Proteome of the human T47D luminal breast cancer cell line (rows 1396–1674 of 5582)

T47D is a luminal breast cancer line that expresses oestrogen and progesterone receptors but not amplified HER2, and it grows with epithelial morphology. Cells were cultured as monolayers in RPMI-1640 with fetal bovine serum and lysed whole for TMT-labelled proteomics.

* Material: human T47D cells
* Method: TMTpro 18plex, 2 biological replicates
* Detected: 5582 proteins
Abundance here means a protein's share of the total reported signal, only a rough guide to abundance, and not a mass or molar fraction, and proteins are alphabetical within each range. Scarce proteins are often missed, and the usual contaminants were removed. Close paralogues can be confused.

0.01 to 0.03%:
* AAAS (Aladin)
* AARSD1 (Alanyl-tRNA editing protein Aarsd1)
* ACAT2 (Acetyl-CoA acetyltransferase, cytosolic)
* ACOT7 (Cytosolic acyl coenzyme A thioester hydrolase)
* ACSF3 (Malonate--CoA ligase ACSF3, mitochondrial)
* ACSS2 (Acetyl-coenzyme A synthetase, cytoplasmic)
* ACTR3 (Actin-related protein 3)
* AGR2 (Anterior gradient protein 2 homolog)
* AIF1L (Allograft inflammatory factor 1-like)
* AK1 (Adenylate kinase isoenzyme 1)
* AKAP9 (A-kinase anchor protein 9)
* ALDH3A2 (Aldehyde dehydrogenase family 3 member A2)
* AP1M1 (AP-1 complex subunit mu-1)
* APEX1 (DNA repair nuclease/redox regulator APEX1)
* ARFGAP1 (ADP-ribosylation factor GTPase-activating protein 1)
* ARFGAP3 (ADP-ribosylation factor GTPase-activating protein 3)
* ARHGAP18 (Rho GTPase-activating protein 18)
* ARHGEF2 (Rho guanine nucleotide exchange factor 2)
* ARHGEF7 (Rho guanine nucleotide exchange factor 7)
* ASL (Argininosuccinate lyase)
* ATG7 (Ubiquitin-like modifier-activating enzyme ATG7)
* ATP5PB (ATP synthase peripheral stalk subunit b, mitochondrial)
* ATXN2L (Ataxin-2-like protein)
* BAIAP2L1 (BAR/IMD domain-containing adapter protein 2-like 1)
* BAZ1A (Bromodomain adjacent to zinc finger domain protein 1A)
* BCCIP (BRCA2 and CDKN1A-interacting protein)
* BRD4 (Bromodomain-containing protein 4)
* BYSL (Bystin)
* C2CD5 (C2 domain-containing protein 5)
* CAB39 (Calcium-binding protein 39)
* CACYBP (Calcyclin-binding protein)
* CALU (Calumenin)
* CAP2 (Adenylyl cyclase-associated protein 2)
* CAST (Calpastatin)
* CCDC22 (Coiled-coil domain-containing protein 22)
* CCDC47 (PAT complex subunit CCDC47)
* CDC16 (Cell division cycle protein 16 homolog)
* CELF1 (CUGBP Elav-like family member 1)
* CHUK (Inhibitor of nuclear factor kappa-B kinase subunit alpha)
* CLASP1 (CLIP-associating protein 1)
* CNOT9 (CCR4-NOT transcription complex subunit 9)
* CNP (2',3'-cyclic-nucleotide 3'-phosphodiesterase)
* COPE (Coatomer subunit epsilon)
* COX4I1 (Cytochrome c oxidase subunit 4 isoform 1, mitochondrial)
* CPPED1 (Serine/threonine-protein phosphatase CPPED1)
* CPSF1 (Cleavage and polyadenylation specificity factor subunit 1)
* CPSF2 (Cleavage and polyadenylation specificity factor subunit 2)
* CRKL (Crk-like protein)
* CSNK1A1 (Casein kinase I isoform alpha)
* CTR9 (RNA polymerase-associated protein CTR9 homolog)
* CYB5R3 (NADH-cytochrome b5 reductase 3)
* DBR1 (Lariat debranching enzyme)
* DBT (Lipoamide acyltransferase component of branched-chain alpha-keto acid dehydrogenase complex, mitochondrial)
* DCAF1 (DDB1- and CUL4-associated factor 1)
* DDX31 (ATP-dependent DNA helicase DDX31)
* DHFR (Dihydrofolate reductase)
* DIABLO (Diablo IAP-binding mitochondrial protein)
* DIMT1 (Dimethyladenosine transferase)
* DLG1 (Disks large homolog 1)
* DNAJB11 (DnaJ homolog subfamily B member 11)
* DNAJC11 (DnaJ homolog subfamily C member 11)
* DNAJC19 (Mitochondrial import inner membrane translocase subunit TIM14)
* DOP1B (Protein DOP1B)
* DPM1 (Dolichol-phosphate mannosyltransferase subunit 1)
* EI24 (Etoposide-induced protein 2.4 homolog)
* ELAVL1 (ELAV-like protein 1)
* EPB41L1 (Band 4.1-like protein 1)
* ERAL1 (GTPase Era, mitochondrial)
* ERCC3 (General transcription and DNA repair factor IIH helicase/translocase subunit XPB)
* ERMP1 (Endoplasmic reticulum metallopeptidase 1)
* ESPL1 (Separin)
* EVPL (Envoplakin)
* FAF1 (FAS-associated factor 1)
* FAM114A2 (Protein FAM114A2)
* FARSA (Phenylalanine--tRNA ligase alpha subunit)
* FBXL18 (F-box/LRR-repeat protein 18)
* FCHO2 (F-BAR domain only protein 2)
* FECH (Ferrochelatase, mitochondrial)
* FSCN1 (Fascin)
* FUCA2 (Plasma alpha-L-fucosidase)
* GABARAPL2 (Gamma-aminobutyric acid receptor-associated protein-like 2)
* GALNT7 (N-acetylgalactosaminyltransferase 7)
* GCA (Grancalcin)
* GFM2 (Ribosome-releasing factor 2, mitochondrial)
* GLB1 (Beta-galactosidase)
* GLYR1 (Cytokine-like nuclear factor N-PAC)
* GNL1 (Guanine nucleotide-binding protein-like 1)
* GRSF1 (G-rich sequence factor 1)
* GSR (Glutathione reductase, mitochondrial)
* GTF3C2 (General transcription factor 3C polypeptide 2)
* HARS2 (Histidine--tRNA ligase, mitochondrial)
* HDAC1 (Histone deacetylase 1)
* HDAC6 (Protein deacetylase HDAC6)
* HM13 (Signal peptide peptidase)
* HMBS (Porphobilinogen deaminase)
* HMGB1 (High mobility group protein B1)
* HNRNPA0 (Heterogeneous nuclear ribonucleoprotein A0)
* HNRNPH3 (Heterogeneous nuclear ribonucleoprotein H3)
* HPRT1 (Hypoxanthine-guanine phosphoribosyltransferase)
* HSD17B12 (Very-long-chain 3-oxoacyl-CoA reductase)
* HSPA13 (Heat shock 70 kDa protein 13)
* IDH3A (Isocitrate dehydrogenase [NAD] subunit alpha, mitochondrial)
* IK (Protein Red)
* INF2 (Inverted formin-2)
* INPP4B (Inositol polyphosphate 4-phosphatase type II)
* IPO11 (Importin-11)
* ITGAV (Integrin alpha-V)
* ITGB1 (Integrin beta-1)
* KIF13B (Kinesin-like protein KIF13B)
* KIFAP3 (Kinesin-associated protein 3)
* KPNA2 (Importin subunit alpha-1)
* LACTB2 (Endoribonuclease LACTB2)
* LAMP1 (Lysosome-associated membrane glycoprotein 1)
* LAS1L (Ribosomal biogenesis protein LAS1L)
* LDHB (L-lactate dehydrogenase B chain)
* LMNB2 (Lamin-B2)
* LPCAT1 (Lysophosphatidylcholine acyltransferase 1)
* LRPAP1 (Alpha-2-macroglobulin receptor-associated protein)
* LRRC47 (Leucine-rich repeat-containing protein 47)
* LSG1 (Large subunit GTPase 1 homolog)
* LTN1 (E3 ubiquitin-protein ligase listerin)
* LUC7L3 (Luc7-like protein 3)
* MAP1B (Microtubule-associated protein 1B)
* MAP2K1 (Dual specificity mitogen-activated protein kinase kinase 1)
* MAPK13 (Mitogen-activated protein kinase 13)
* ME2 (NAD-dependent malic enzyme, mitochondrial)
* MED24 (Mediator of RNA polymerase II transcription subunit 24)
* MESD (LRP chaperone MESD)
* MIA3 (Transport and Golgi organization protein 1 homolog)
* MMTAG2 (Multiple myeloma tumor-associated protein 2)
* MRPL1 (Large ribosomal subunit protein uL1m)
* MRPL15 (Large ribosomal subunit protein uL15m)
* MRPL9 (Large ribosomal subunit protein bL9m)
* MRPS2 (Small ribosomal subunit protein uS2m)
* MRPS7 (Small ribosomal subunit protein uS7m)
* MRRF (Ribosome-recycling factor, mitochondrial)
* MRTO4 (mRNA turnover protein 4 homolog)
* MT-ND2 (NADH-ubiquinone oxidoreductase chain 2)
* MTPAP (Poly(A) RNA polymerase, mitochondrial)
* NBEAL2 (Neurobeachin-like protein 2)
* NCEH1 (Neutral cholesterol ester hydrolase 1)
* NFKB2 (Nuclear factor NF-kappa-B p100 subunit)
* NIFK (MKI67 FHA domain-interacting nucleolar phosphoprotein)
* NMRAL1 (NmrA-like family domain-containing protein 1)
* NMT1 (Glycylpeptide N-tetradecanoyltransferase 1)
* NPLOC4 (Nuclear protein localization protein 4 homolog)
* NUDT5 (ADP-sugar pyrophosphatase)
* NUTF2 (Nuclear transport factor 2)
* PBK (Lymphokine-activated killer T-cell-originated protein kinase)
* PCCB (Propionyl-CoA carboxylase beta chain, mitochondrial)
* PCMT1 (Protein-L-isoaspartate(D-aspartate) O-methyltransferase)
* PCYOX1 (Prenylcysteine oxidase 1)
* PCYT1A (Choline-phosphate cytidylyltransferase A)
* PDHX (Pyruvate dehydrogenase protein X component, mitochondrial)
* PES1 (Pescadillo homolog)
* PFDN5 (Prefoldin subunit 5)
* PFDN6 (Prefoldin subunit 6)
* PGLS (6-phosphogluconolactonase)
* PGRMC2 (Membrane-associated progesterone receptor component 2)
* PHIP (PH-interacting protein)
* PI4K2A (Phosphatidylinositol 4-kinase type 2-alpha)
* PIGT (GPI-anchor transamidase component PIGT)
* PIR (Pirin)
* PKP3 (Plakophilin-3)
* PLIN3 (Perilipin-3)
* PLPBP (Pyridoxal phosphate homeostasis protein)
* PLXNB2 (Plexin-B2)
* POLA1 (DNA polymerase alpha catalytic subunit)
* POLB (DNA polymerase beta)
* POLR1A (DNA-directed RNA polymerase I subunit RPA1)
* PPIH (Peptidyl-prolyl cis-trans isomerase H)
* PPP2R1B (Serine/threonine-protein phosphatase 2A 65 kDa regulatory subunit A beta isoform)
* PPP2R2A (Serine/threonine-protein phosphatase 2A 55 kDa regulatory subunit B alpha isoform)
* PRDX4 (Peroxiredoxin-4)
* PRORP (Mitochondrial ribonuclease P catalytic subunit)
* PRPF3 (U4/U6 small nuclear ribonucleoprotein Prp3)
* PRPF31 (U4/U6 small nuclear ribonucleoprotein Prp31)
* PRRC2A (Protein PRRC2A)
* PSMA3 (Proteasome subunit alpha type-3)
* PSMB2 (Proteasome subunit beta type-2)
* PSMB4 (Proteasome subunit beta type-4)
* PUDP (Pseudouridine-5'-phosphatase)
* PUS7 (Pseudouridylate synthase 7 homolog)
* QPRT (Nicotinate-nucleotide pyrophosphorylase [carboxylating])
* RAB10 (Ras-related protein Rab-10)
* RAB6A (Ras-related protein Rab-6A)
* RAC1 (Ras-related C3 botulinum toxin substrate 1)
* RACGAP1 (Rac GTPase-activating protein 1)
* RAD21 (Double-strand-break repair protein rad21 homolog)
* RAE1 (mRNA export factor RAE1)
* RALGAPB (Ral GTPase-activating protein subunit beta)
* RBM39 (RNA-binding protein 39)
* RCN1 (Reticulocalbin-1)
* RER1 (Protein RER1)
* RFC1 (Replication factor C subunit 1)
* RFC3 (Replication factor C subunit 3)
* RNF214 (RING finger protein 214)
* RNF40 (E3 ubiquitin-protein ligase BRE1B)
* RPL26 (Large ribosomal subunit protein uL24)
* RPL27 (Large ribosomal subunit protein eL27)
* RPL34 (Large ribosomal subunit protein eL34)
* RPL35A (Large ribosomal subunit protein eL33)
* RPP38 (Ribonuclease P protein subunit p38)
* SARNP (SAP domain-containing ribonucleoprotein)
* SDAD1 (Protein SDA1 homolog)
* SDHA (Succinate dehydrogenase [ubiquinone] flavoprotein subunit, mitochondrial)
* SEC24A (Protein transport protein Sec24A)
* SLC25A10 (Mitochondrial dicarboxylate carrier)
* SLC25A12 (Electrogenic aspartate/glutamate antiporter SLC25A12, mitochondrial)
* SLC25A19 (Mitochondrial thiamine pyrophosphate carrier)
* SLC25A6 (ADP/ATP translocase 3)
* SLK (STE20-like serine/threonine-protein kinase)
* SNRPA1 (U2 small nuclear ribonucleoprotein A')
* SNRPB (Small nuclear ribonucleoprotein-associated proteins B and B')
* SPG7 (Mitochondrial inner membrane m-AAA protease component paraplegin)
* SPTLC2 (Serine palmitoyltransferase 2)
* SRGAP2 (SLIT-ROBO Rho GTPase-activating protein 2)
* SRM (Spermidine synthase)
* SRP14 (Signal recognition particle 14 kDa protein)
* SRSF9 (Serine/arginine-rich splicing factor 9)
* SURF4 (Surfeit locus protein 4)
* TACC1 (Transforming acidic coiled-coil-containing protein 1)
* TFAM (Transcription factor A, mitochondrial)
* THEM6 (Protein THEM6)
* THOC1 (THO complex subunit 1)
* THUMPD1 (THUMP domain-containing protein 1)
* TIMM8B (Mitochondrial import inner membrane translocase subunit Tim8 B)
* TJP1 (Tight junction protein 1)
* TMED10 (Transmembrane emp24 domain-containing protein 10)
* TMED2 (Transmembrane emp24 domain-containing protein 2)
* TMEM263 (Transmembrane protein 263)
* TMEM87A (Transmembrane protein 87A)
* TMOD3 (Tropomodulin-3)
* TMTC3 (Protein O-mannosyl-transferase TMTC3)
* TMX1 (Thioredoxin-related transmembrane protein 1)
* TMX2 (Thioredoxin-related transmembrane protein 2)
* TNPO3 (Transportin-3)
* TOLLIP (Toll-interacting protein)
* TOMM40 (Mitochondrial import receptor subunit TOM40 homolog)
* TP53BP1 (TP53-binding protein 1)
* TPD52 (Tumor protein D52)
* TPD52L2 (Tumor protein D54)
* TRIP12 (E3 ubiquitin-protein ligase TRIP12)
* TRMT5 (tRNA (guanine(37)-N(1))-methyltransferase)
* TRMT6 (tRNA (adenine(58)-N(1))-methyltransferase non-catalytic subunit TRM6)
* TSEN34 (tRNA-splicing endonuclease subunit Sen34)
* TSR1 (Pre-rRNA-processing protein TSR1 homolog)
* TTC1 (Tetratricopeptide repeat protein 1)
* TUBGCP3 (Gamma-tubulin complex component 3)
* TXLNA (Alpha-taxilin)
* TXNDC12 (Thioredoxin domain-containing protein 12)
* UBE2L3 (Ubiquitin-conjugating enzyme E2 L3)
* UBE2M (NEDD8-conjugating enzyme Ubc12)
* UBE2T (Ubiquitin-conjugating enzyme E2 T)
* UBQLN4 (Ubiquilin-4)
* UBR2 (E3 ubiquitin-protein ligase UBR2)
* UBXN7 (UBX domain-containing protein 7)
* UFD1 (Ubiquitin recognition factor in ER-associated degradation protein 1)
* URB1 (Nucleolar pre-ribosomal-associated protein 1)
* USP47 (Ubiquitin carboxyl-terminal hydrolase 47)
* USP5 (Ubiquitin carboxyl-terminal hydrolase 5)
* USP8 (Ubiquitin carboxyl-terminal hydrolase 8)
* VAC14 (Protein VAC14 homolog)
* VCPIP1 (Deubiquitinating protein VCPIP1)
* VPS11 (Vacuolar protein sorting-associated protein 11 homolog)
* VPS33A (Vacuolar protein sorting-associated protein 33A)
* VPS33B (Vacuolar protein sorting-associated protein 33B)
* VPS45 (Vacuolar protein sorting-associated protein 45)
* WAPL (Wings apart-like protein homolog)
* WASH2P (WAS protein family homolog 2)
* WDR73 (Integrator complex assembly factor WDR73)
* WRNIP1 (ATPase WRNIP1)
* XPNPEP1 (Xaa-Pro aminopeptidase 1)
* XRN1 (5'-3' exoribonuclease 1)
* YKT6 (Synaptobrevin homolog YKT6)
* YLPM1 (YLP motif-containing protein 1)
* YME1L1 (ATP-dependent zinc metalloprotease YME1L1)
* ZNF622 (Cytoplasmic 60S subunit biogenesis factor ZNF622)
* ZPR1 (Zinc finger protein ZPR1)